# At1g04420 (NAD(P)-linked oxidoreductase superfamily protein) in Arabidopsis thaliana

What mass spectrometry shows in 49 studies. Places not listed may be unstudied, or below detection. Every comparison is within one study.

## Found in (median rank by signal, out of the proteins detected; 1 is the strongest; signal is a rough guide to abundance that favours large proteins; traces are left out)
- leaf epidermis  rank 320 of 3700 (1 study)
- leaf epidermis (Arabidopsis thaliana with Fusarium graminearum)  rank 400 of 3600 (1 study)
- shoot  rank 660 of 4800 (4 studies, 520 to 1700)
- seedling (Arabidopsis thaliana with Actinacidiphila bryophytorum)  rank 510 of 2400 (1 study)
- seedling (Arabidopsis thaliana with Actinacidiphila cocklensis)  rank 520 of 2400 (1 study)
- rosette  rank 540 of 2500 (5 studies, 360 to 1100)
- whole plant  rank 820 of 4600 (5 studies, 620 to 3000)
- seedling  rank 830 of 4100 (16 studies, middle half 650 to 1100)
- leaf  rank 660 of 2100 (15 studies, middle half 470 to 720)
- seed  rank 2500 of 7800 (1 study)

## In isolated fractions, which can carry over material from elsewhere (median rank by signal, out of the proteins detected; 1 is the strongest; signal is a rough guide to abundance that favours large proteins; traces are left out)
- leaf apoplast, apoplastic fluid  rank 200 of 1800 (1 study)
- leaf apoplast, apoplastic fluid (Arabidopsis thaliana with Albugo laibachii)  rank 280 of 2000 (1 study)
- leaf, apoplastic fluid  rank 280 of 1300 (1 study)
- leaf apoplast, apoplastic fluid (Arabidopsis thaliana with Albugo candida)  rank 350 of 2000 (1 study)

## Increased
- cold acclimation vs non-acclimated [apoplastic cell wall-associated proteins extracted with CaCl2 from rosettes of Arabidopsis thaliana accession Col-0]: 1.9-fold (n=4)
- 72 h vs 48 h after imbibition [seeds of Arabidopsis thaliana Col-0]: 2.6-fold (n=3)
- 24 h white light vs 0 h (etiolated) [whole seedlings of Arabidopsis thaliana Col-0 grown 3 days in the dark]: 2.8-fold (n=3)
- 48 h white light vs 0 h (etiolated) [whole seedlings of Arabidopsis thaliana Col-0 grown 3 days in the dark]: 3.2-fold (n=3)
- 72 h white light vs 0 h (etiolated) [whole seedlings of Arabidopsis thaliana Col-0 grown 3 days in the dark]: 4.6-fold (n=3)
- 96 h white light vs 0 h (etiolated) [whole seedlings of Arabidopsis thaliana Col-0 grown 3 days in the dark]: 4.5-fold (n=3)
- carbon starvation vs control with carbon [Arabidopsis thaliana Col-0 plants]: 1.5-fold (n=4)
- carbon starvation vs control with carbon, in atg5 knockout [Arabidopsis thaliana plants]: 1.6-fold (n=4)

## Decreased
- pNHP2 line vs wild type [leaves of 28-day-old Arabidopsis thaliana plants]: 1.5-fold (n=3)
- 48 h vs 26 h after imbibition [seeds of Arabidopsis thaliana Col-0]: 2.3-fold (n=3)
- gun1-101 clpc1 double mutant (20 days) vs wild type (11 days) [seedlings of Arabidopsis thaliana Col-0]: 1.6-fold (n=3)
- lincomycin vs untreated, in Col-0 [6-day-old Arabidopsis thaliana Col-0 seedlings]: 7-fold (n=3)